**Equus caballus aldehyde dehydrogenase 5 family, member A1 (ALDH5A1)**

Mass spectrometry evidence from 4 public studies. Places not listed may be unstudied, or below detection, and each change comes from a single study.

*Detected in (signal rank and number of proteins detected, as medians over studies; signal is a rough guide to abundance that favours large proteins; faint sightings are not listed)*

right ventricle | no. 540 of 4600 (1 study)
left ventricle | no. 530 of 3600 (2 studies, 500 to 570)
right atrium | no. 570 of 3900 (2 studies, 550 to 600)
left atrium | no. 660 of 3100 (3 studies, 470 to 770)
superficial digital flexor tendon | no. 3000 of 4600 (1 study)